Title: NDUFAF7, Protein arginine methyltransferase NDUFAF7, mitochondrial, Homo sapiens (entries 1 to 243 of 487)

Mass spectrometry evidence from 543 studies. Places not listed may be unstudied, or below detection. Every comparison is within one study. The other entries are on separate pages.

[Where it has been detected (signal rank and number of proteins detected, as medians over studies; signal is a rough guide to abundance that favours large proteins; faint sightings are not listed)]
* A549-ACE2 cells (Homo sapiens with Severe acute respiratory syndrome-related coronavirus) — #360 of 5700 (1 study)
* KCNR cells — #1700 of 8700 (1 study)
* T2 cells — #1300 of 4700 (1 study)
* vertebra bone marrow — #1600 of 5400 (1 study)
* occipital artery — #1400 of 4200 (1 study)
* iPSC-derived macrophages — #2100 of 9100 (1 study)
* pancreatic cancer cells — #1800 of 5900 (2 studies, 1200 to 2300)
* SNU-423 cells — #1900 of 6600 (1 study)
* NCI-H23 cells — #1800 of 6100 (2 studies, 1400 to 2300)
* induced hepatocytes — #1800 of 5900 (1 study)
* cardiac organoids — #1400 of 3400 (1 study)
* MFM223 and MDA-MB-231 cells — #2100 of 6900 (1 study)
* A549 cells (Homo sapiens with Simian adenovirus Y25 with Severe acute respiratory syndrome coronavirus 2) — #2000 of 6400 (1 study)
* diffuse intrinsic pontine glioma cells — #1300 of 2600 (1 study)
* interventricular septum — #1900 of 5400 (1 study)
* VL-17A cells — #2000 of 6100 (1 study)
* proximal tubular epithelial cells — #2100 of 6400 (1 study)
* valve interstitial cells — #2300 of 7600 (1 study)
* PSN1 cells — #2500 of 8900 (1 study)
* 1321N1 cells — #2800 of 11000 (1 study)
* HepG2 cells — #2100 of 6200 (19 studies, middle half 1700 to 2700)
* SK-MEL-28 cells — #2800 of 11000 (1 study)
* lymphoma cell lines — #2600 of 9100 (1 study)
* U1 cells (Homo sapiens with Human immunodeficiency virus 1) — #2200 of 6400 (1 study)
* SW1463 cells — #2500 of 8600 (1 study)
* naive pluripotent stem cells — #1800 of 4300 (1 study)
* OV231 cells — #2300 of 7200 (1 study)
* MAST109 cells — #2600 of 8700 (1 study)
* OMM2.3 cells — #1600 of 3300 (1 study)
* Hep3B2.1-7 cells — #2300 of 6600 (1 study)
* A549 cells (Homo sapiens with Influenza A virus) — #2600 of 8600 (3 studies, 2100 to 3600)
* right atrium — #2000 of 5200 (2 studies, 1700 to 2300)
* OVCAR-3 cells — #2600 of 8700 (2 studies, 1800 to 3400)
* kidney tubulointerstitium — #2300 of 6800 (1 study)
* heart left ventricle — #2100 of 5500 (3 studies, 1700 to 2300)
* N/TERT-1 keratinocytes — #2300 of 6900 (1 study)
* iPSC-derived neuronal cells — #2500 of 7600 (1 study)
* A549-ACE2 cells — #2100 of 5700 (3 studies, 390 to 3500)
* heart — #1900 of 4300 (2 studies, 1700 to 2100)
* left atrium — #2100 of 5300 (1 study)
* cultured cancer cells — #2600 of 8300 (1 study)
* pelvis bone marrow — #2100 of 5500 (1 study)
* HT-1080 cells — #2600 of 8200 (1 study)
* cultured breast cell line — #2400 of 6900 (1 study)
* KURAMOCHI cells — #2100 of 5100 (1 study)
* A549-ACE2 cells (Homo sapiens with Severe acute respiratory syndrome coronavirus 2) — #2200 of 5700 (3 studies, 360 to 3400)
* HL-60 cells — #2200 of 5700 (1 study)
* SW480 cells — #2500 of 7400 (6 studies, 2200 to 3900)
* A431 cells — #2600 of 8000 (2 studies, 1700 to 3600)
* OCI-Ly1 cells — #2600 of 7900 (1 study)
* NB1 cells — #2700 of 8300 (2 studies, 2100 to 3300)
* MDA-MB-231-LM2 cells — #2200 of 5600 (1 study)
* PEO1 cells — #2400 of 6300 (1 study)
* temporal artery — #1900 of 4200 (1 study)
* KYSE-270 cells — #2700 of 8300 (1 study)
* astrocytes — #2100 of 4800 (2 studies, 1400 to 2800)
* pancreatic neuroendocrine neoplasm — #2500 of 7000 (1 study)
* retinal pigment epithelium — #2600 of 7100 (1 study)
* BT-20 cells — #2700 of 8100 (1 study)
* induced pluripotent stem cells — #2700 of 7700 (14 studies, middle half 2300 to 3200)
* cerebral cortex — #2400 of 6100 (2 studies, 2200 to 2600)
* liver spheroids — #2400 of 5900 (1 study)
* NCI-H660 cells — #3100 of 9500 (1 study)
* blastocyst — #2400 of 5800 (1 study)
* HCCLM3 cells — #2400 of 5800 (1 study)
* RMG-1 cells — #1600 of 2500 (1 study)
* Caco-2 cells (Homo sapiens with Severe acute respiratory syndrome coronavirus 2) — #2300 of 5200 (3 studies, 2300 to 3100)
* Purkinje cells — #1900 of 3400 (1 study)
* cancer cell lines — #2600 of 6600 (1 study)
* MOLM-13 cells — #2800 of 7600 (2 studies)
* A2780 cells — #2800 of 7300 (3 studies, 2300 to 3600)
* SK-BR-3 cells — #2400 of 5600 (1 study)
* OVSAHO cells — #2300 of 5000 (1 study)
* iPSC-derived cardiac cells — #2700 of 6800 (1 study)
* left ventricle — #2300 of 5000 (5 studies, 1800 to 3100)
* prefrontal cortex — #3000 of 8500 (1 study)
* U2OS cells — #2700 of 6700 (11 studies, middle half 2300 to 3200)
* NCI-H1975 cells — #2900 of 7900 (1 study)
* MRC-5 cells — #2600 of 5900 (1 study)
* bladder cancer cell lines — #2300 of 4900 (1 study)
* left ventricle myocardium — #1700 of 2700 (1 study)
* NALM-6 cells — #3000 of 8100 (1 study)
* Mast97 cells — #3100 of 8700 (1 study)
* hepatocyte-like cells — #1900 of 3300 (1 study)
* 2-cell embryo — #2600 of 6100 (1 study)
* SaOS-2 cells — #2800 of 7000 (1 study)
* MCF-7 cells — #3000 of 7800 (11 studies, middle half 2500 to 4200)
* MRC-5 cells (Homo sapiens with Simian adenovirus Y25 with Severe acute respiratory syndrome coronavirus 2) — #2600 of 5900 (1 study)
* temporal cortex — #2500 of 5300 (1 study)
* VM-Cub-1 cells — #1700 of 2400 (1 study)
* DU145 cells — #2700 of 6000 (1 study)
* BLM cells — #3000 of 7700 (1 study)
* KMS-34 cells — #2400 of 4700 (1 study)
* A549 cells (Homo sapiens with Human adenovirus C serotype 5) — #2600 of 5600 (1 study)
* LP-1 cells — #3100 of 8100 (1 study)
* CD4+ T cells — #3100 of 7700 (2 studies, 2500 to 3600)
* mesenchymal stem cells — #2900 of 6800 (1 study)
* right ventricle myocardium — #1800 of 2600 (1 study)
* A673 cells — #2800 of 6300 (1 study)
* right atrial appendage — #2200 of 3900 (1 study)
* A549-hACE2 cells — #2900 of 6700 (1 study)
* iPS cells — #2300 of 4300 (3 studies)
* LS180 cells — #3700 of 11000 (1 study)
* embryonic stem cells — #3000 of 7200 (5 studies, 1400 to 4100)
* KM12C cells — #2900 of 6800 (1 study)
* RD cells — #3100 of 7700 (2 studies, 2900 to 3300)
* A549 cells — #2900 of 6500 (21 studies, middle half 2600 to 3400)
* U937 cells — #2700 of 5800 (5 studies, 1200 to 2800)
* D283 Med cells — #3500 of 9600 (1 study)
* UPMM2 cells — #2000 of 3000 (1 study)
* RH36 cells — #2300 of 4300 (1 study)
* A549-hACE2 cells (Homo sapiens with Severe acute respiratory syndrome coronavirus 2) — #3000 of 6700 (1 study)
* MIA PaCa-2 cells — #2800 of 6100 (8 studies, middle half 2600 to 3000)
* iPSC-derived cardiomyocytes — #2900 of 6400 (4 studies, 2400 to 3300)
* HT-29 cells — #3200 of 8000 (4 studies, 2500 to 3700)
* Caco-2 cells — #2400 of 4500 (5 studies, 1700 to 3100)
* MDA-MB-468 cells — #3000 of 6700 (3 studies, 2500 to 3100)
* Flp-In T-REx 293 cells — #3300 of 8300 (1 study)
* Ramos cells — #3000 of 6600 (3 studies, 2800 to 4100)
* LS174T cells — #2800 of 6000 (1 study)
* myocardium — #1900 of 2800 (1 study)
* astrocytes (Homo sapiens with Human immunodeficiency virus 1 with Severe acute respiratory syndrome coronavirus 2) — #2700 of 5600 (1 study)
* SH-SY5Y cells — #3300 of 8000 (10 studies, middle half 3000 to 3900)
* BE(2)-C cells — #3200 of 7400 (1 study)
* UPMM3 cells — #2100 of 3200 (1 study)
* DLD-1 cells — #3300 of 7800 (4 studies, 2400 to 4100)
* astrocytes (Homo sapiens with Severe acute respiratory syndrome coronavirus 2) — #2800 of 5600 (1 study)
* colorectal cancer organoids — #2900 of 6300 (2 studies, 2200 to 3700)
* A375 cells — #2900 of 6200 (10 studies, middle half 2800 to 3300)
* induced neurons — #3200 of 7600 (3 studies, 3100 to 4200)
* OECM-1 cells — #3000 of 6700 (1 study)
* KM12SM cells — #3000 of 6700 (1 study)
* Calu-3 cells (Homo sapiens with Severe acute respiratory syndrome coronavirus 2) — #3200 of 7400 (3 studies, 3100 to 5200)
* soleus muscle — #2600 of 4700 (2 studies, 1500 to 3600)
* cultured adipocytes — #2900 of 6000 (1 study)
* coronary artery smooth muscle cells — #2400 of 4000 (1 study)
* NCI-H2030 cells — #3000 of 6200 (1 study)
* MCF10A cells — #3200 of 7200 (5 studies, 2800 to 3900)
* PLB-985 cells — #2900 of 5900 (1 study)
* 2102Ep cells — #2100 of 3200 (1 study)
* kidney — #2700 of 5200 (2 studies, 2400 to 3000)
* fibroblasts (Homo sapiens with Human betaherpesvirus 5) — #3200 of 6900 (1 study)
* HEL92.1.7 cells — #2900 of 5800 (1 study)
* SKM-1 cells — #3000 of 6000 (1 study)
* hepatic progenitor cells — #2200 of 3400 (1 study)
* CaOV3 cells — #2700 of 5000 (1 study)
* DAOY cells — #3200 of 7000 (1 study)
* germinal vesicle oocytes — #3000 of 6000 (1 study)
* OVCAR-8 cells — #3100 of 6300 (2 studies, 2100 to 4100)
* MEG-01 cells — #3300 of 7300 (2 studies, 3200 to 3500)
* Huh7 cells (Homo sapiens with Severe acute respiratory syndrome coronavirus 2) — #3000 of 5900 (2 studies, 2200 to 3800)
* 1BR3-hTERT cells — #3400 of 7400 (1 study)
* SK-MEL-147 cells — #3500 of 8000 (1 study)
* PL-21 cells — #3000 of 5700 (1 study)
* EOL-1 cells — #3000 of 5900 (1 study)
* UM-UC-3 cells — #2500 of 4100 (2 studies, 1900 to 3200)
* dermal microvascular endothelial cells — #3200 of 6700 (2 studies, 2800 to 3600)
* kidney cortex — #3100 of 6200 (1 study)
* skeletal muscle — #2700 of 4700 (3 studies, 2400 to 3200)
* A375R cells — #3000 of 5600 (1 study)
* ME-1 cells — #3000 of 5800 (1 study)
* hepatocytes — #2800 of 4800 (4 studies, 2400 to 3000)
* OPM-2 cells — #3600 of 8100 (1 study)
* HepAD38 cells — #2700 of 4400 (1 study)
* NCI-H292 cells — #3100 of 6000 (1 study)
* SW620 cells — #3300 of 6800 (3 studies, 2800 to 3700)
* iPSC-derived astrocytes — #3300 of 6800 (4 studies, 2000 to 4400)
* SK-OV-3 cells — #2800 of 4900 (1 study)
* Huh7 cells (Homo sapiens with MERS coronavirus) — #3400 of 6900 (1 study)
* umbilical vein endothelial cells — #3200 of 6200 (2 studies, 2200 to 4300)
* SCaBER cells — #3000 of 5400 (1 study)
* LS1034 cells — #3600 of 7900 (1 study)
* PANC-1 cells — #3500 of 7200 (4 studies, 2600 to 4000)
* HaCaT cells — #3800 of 8400 (3 studies, 3500 to 4000)
* K562 cells — #3400 of 6900 (16 studies, middle half 3000 to 3700)
* HEK293 cells — #3500 of 7100 (24 studies, middle half 2600 to 4200)
* HUVEC — #3900 of 8900 (2 studies, 3300 to 4400)
* KG-1 cells — #3200 of 6000 (1 study)
* breast tumor — #3100 of 5700 (2 studies, 2600 to 3600)
* skin tumor — #3300 of 6500 (1 study)
* neural stem cells — #3800 of 8400 (2 studies, 3500 to 4100)
* prostate cancer cells — #3800 of 8400 (2 studies, 3200 to 4400)
* bone marrow plasma cells — #2600 of 3900 (1 study)
* 293T cells — #3600 of 7600 (1 study)
* OV81.2 cells — #3600 of 7200 (1 study)
* lung adenocarcinoma cells — #3500 of 7100 (2 studies, 2800 to 4300)
* HEK293T cells — #3500 of 7000 (20 studies, middle half 2900 to 3900)
* IGROV1 cells — #3000 of 5200 (1 study)
* iPSC-derived cardiomyocyte differentiation culture — #2800 of 4400 (1 study)
* HEK293A cells — #2800 of 4400 (1 study)
* MOLT-4 cells — #3300 of 6100 (1 study)
* 293T cells (Homo sapiens with Severe acute respiratory syndrome coronavirus 2) — #3700 of 7600 (1 study)
* MM.1S cells — #3400 of 6400 (6 studies, 1500 to 4000)
* T-REx-293 cells — #4000 of 8900 (1 study)
* BT-474 cells — #3300 of 6100 (3 studies, 920 to 4000)
* 22Rv1 cells — #3300 of 6000 (5 studies, 2900 to 4700)
* U-87 MG cells — #3800 of 7900 (2 studies, 3800 to 3900)
* MV4-11 cells — #3600 of 7000 (4 studies, 3000 to 3800)
* COR-L24 cells — #4000 of 8500 (1 study)
* EBC-1 cells — #3600 of 7100 (1 study)
* patient-derived tumoroids — #3500 of 6600 (1 study)
* Huh7 cells — #3700 of 7400 (7 studies, 2100 to 5200)
* AMO-1 cells — #3100 of 5300 (1 study)
* LNCaP cells — #3500 of 6600 (3 studies, 3400 to 3500)
* PC-3 cells — #3600 of 6900 (7 studies, 1800 to 4000)
* embryoid bodies — #3700 of 7200 (1 study)
* bone marrow mesenchymal stromal cells — #3300 of 5800 (1 study)
* jejunal enterocytes — #3400 of 6200 (1 study)
* gastric cancer cell lines — #3800 of 7500 (1 study)
* iPSC-derived neural cells — #4000 of 8300 (1 study)
* stem cell-derived cerebral organoids — #3200 of 5600 (1 study)
* kidney tubular epithelial cells — #4200 of 9200 (1 study)
* liver — #3200 of 5200 (10 studies, middle half 2500 to 3700)
* T47D cells — #3300 of 5700 (2 studies, 3300 to 3400)
* aortic endothelial cells — #4100 of 8600 (1 study)
* SIG-M5 cells — #3300 of 5800 (1 study)
* kidney endothelial cells — #4000 of 8500 (1 study)
* iPSC-derived microglia — #3600 of 6700 (2 studies)
* SD-1 cells — #3300 of 5700 (1 study)
* placenta barrier model — #3700 of 7000 (1 study)
* MD55A3 cells — #3900 of 7700 (1 study)
* GAMG cells — #3800 of 7400 (1 study)
* blood outgrowth endothelial cells — #4000 of 8300 (1 study)
* TEX cells — #3600 of 6800 (1 study)
* RKO cells — #3700 of 7100 (4 studies, 2900 to 4700)
* HPAF-II cells — #3100 of 4900 (1 study)
* Kasumi-1 cells — #3100 of 5000 (2 studies, 2700 to 3600)
* RC-K8 cells — #3900 of 7800 (1 study)
* GP2d cells — #3500 of 6200 (1 study)
* MEL202 R625G-DEG cells — #4000 of 7900 (1 study)
* frontal cortex — #3300 of 5500 (2 studies, 2700 to 3900)
* QBI-293 cells — #3700 of 7000 (1 study)
* osteosarcoma cells — #3800 of 7100 (1 study)
* cardiac endothelial cells — #4100 of 8400 (1 study)
* kidney tubules — #3200 of 5000 (1 study)
* white matter — #3800 of 6900 (1 study)
* SUM159PT cells — #3600 of 6400 (3 studies, 3200 to 3800)
* tumor pericytes — #3400 of 5600 (1 study)
* trophectoderm-like cells — #4200 of 8600 (1 study)
* OCI-AML5 cells — #3500 of 5900 (1 study)
* brain endothelial cells — #4200 of 8500 (1 study)
* iPSC-derived endothelial cells — #3700 of 6700 (1 study)
* GSC456 glioblastoma stem cells — #3800 of 7000 (1 study)